**Proteins co-purifying with endogenously GFP-tagged ALMS1 from human HEK293T cells, compared with untagged cells**

ALMS1 is a very large (about 0.5 MDa) protein found at centrioles and at the basal body of primary cilia; its loss causes Alström syndrome, a ciliopathy with retinal degeneration, obesity and type 2 diabetes. Here a superfolder GFP tag was inserted at the C-terminus of the endogenous ALMS1 gene by CRISPR/Cas9 in HEK293T cells, and independent tagged clones were serum-starved and subjected to GFP affinity purification. Untagged parental cells processed in the same way define the proteins that bind the beads non-specifically.

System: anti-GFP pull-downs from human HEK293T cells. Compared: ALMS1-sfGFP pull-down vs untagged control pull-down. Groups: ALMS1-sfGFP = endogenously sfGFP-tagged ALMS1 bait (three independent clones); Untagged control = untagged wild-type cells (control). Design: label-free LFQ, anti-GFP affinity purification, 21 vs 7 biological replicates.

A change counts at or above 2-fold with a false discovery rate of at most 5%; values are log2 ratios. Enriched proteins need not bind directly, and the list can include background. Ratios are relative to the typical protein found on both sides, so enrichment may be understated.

Of 3626 proteins compared, 33 were enriched.

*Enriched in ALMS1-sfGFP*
* ALMS1  +8.6
* CEP70  +6.2
* TUBB3  +3.4
* AKAP8L  +2.9
* HERC2  +2.3
* CDCA5  +2.2
* MAGEB2  +2.1
* BAG2  +2.0
* TUBB6  +1.9
* SLIT2  +1.9
* TUBB4A  +1.8
* SEC16A  +1.7
* HDAC10  +1.7
* HDAC6  +1.7
* PCDH7  +1.5
* MYEF2  +1.5
* ZC3H18  +1.4
* TUBB4B  +1.4
* AKAP8  +1.4
* PHF6  +1.3
* DNAJA3  +1.3
* SIAH1  +1.3
* FBXO3  +1.3
* HAX1  +1.3
* ZNF598  +1.3
* HMOX1  +1.2
* ZCCHC8  +1.2
* PRKAR1A  +1.2
* GOLGA4  +1.2
* DNAJC10  +1.1
* DCAF8  +1.1
* SNRPA1  +1.0
* CPVL  +1.0

CEP70 is the most strongly enriched protein after the ALMS1 bait, and other centrosome- or microtubule-associated proteins such as HERC2, HDAC6, PRKAR1A and several beta-tubulin isotypes are also higher with the bait. The enrichments beyond CEP70 are modest, so they are best treated as candidate partners. The tagged samples are repeated pull-downs from three separate single-cell clones, so they are not fully independent, and clone-to-clone variation adds to the comparison.